ANXA4 (Annexin A4) in Bos taurus

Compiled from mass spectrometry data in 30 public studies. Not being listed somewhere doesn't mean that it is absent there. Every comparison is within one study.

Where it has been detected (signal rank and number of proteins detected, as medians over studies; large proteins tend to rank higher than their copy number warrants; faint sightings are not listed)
- endometrial epithelial cells — rank 140 of 1700 (1 study)
- kidney — rank 260 of 5200 (1 study)
- cumulus cells — rank 170 of 2100 (1 study)
- MDBK cells (Bos taurus with Caprine alphaherpesvirus 1) — rank 250 of 3100 (1 study)
- MDBK cells — rank 250 of 3100 (1 study)
- granulosa cells — rank 310 of 4100 (1 study)
- testis — rank 320 of 4400 (1 study)
- myoblasts — rank 370 of 4800 (1 study)
- rumen epithelium — rank 310 of 3000 (1 study)
- anterior pituitary — rank 390 of 3800 (1 study)
- milk somatic cells — rank 280 of 1500 (1 study)
- rumen wall — rank 180 of 560 (1 study)
- arcuate nucleus — rank 640 of 4300 (1 study)
- liver — rank 280 of 720 (1 study)
- 4-6 cell embryo — rank 500 of 1600 (1 study)
- embryo — rank 590 of 1700 (1 study)
- 8-12 cell embryo — rank 570 of 1600 (1 study)
- skeletal muscle — rank 620 of 940 (1 study)
- blastocyst — rank 1100 of 2200 (2 studies, 900 to 1300)
- submandibular gland — rank 1400 of 3100 (1 study)
- corpus luteum — rank 1100 of 1700 (1 study)
- sperm — rank 1200 of 1700 (1 study)

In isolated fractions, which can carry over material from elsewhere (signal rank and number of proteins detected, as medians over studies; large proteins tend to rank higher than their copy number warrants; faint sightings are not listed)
- liver, membranes — rank 44 of 1000 (1 study)
- uterine fluid, extracellular vesicles — rank 90 of 1600 (2 studies, 36 to 140)
- retinal rod outer segment discs, soluble fraction — rank 29 of 140 (1 study)
- rod outer segments, membranes — rank 210 of 2900 (1 study)
- seminal plasma, extracellular vesicles — rank 160 of 1800 (1 study)
- milk, extracellular vesicles — rank 110 of 490 (1 study)
- lens cortex, soluble fraction — rank 210 of 710 (1 study)
- BL20 cells, extracellular vesicles (Bos taurus with Theileria annulata) — rank 240 of 810 (1 study)
- blood serum, filter-retained particles — rank 290 of 1100 (1 study)
- ovarian cortex, decellularized extracellular matrix — rank 450 of 1900 (1 study)
- ovarian medulla, decellularized extracellular matrix — rank 530 of 2200 (1 study)
- endometrium, decellularized extracellular matrix — rank 540 of 1900 (1 study)
- oviduct, decellularized extracellular matrix — rank 630 of 2500 (1 study)

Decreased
- small extracellular vesicles isolated by ultracentrifugation from foetal bovine serum; heat inactivation after EV depletion vs no heat inactivation: 3.3× (n=3)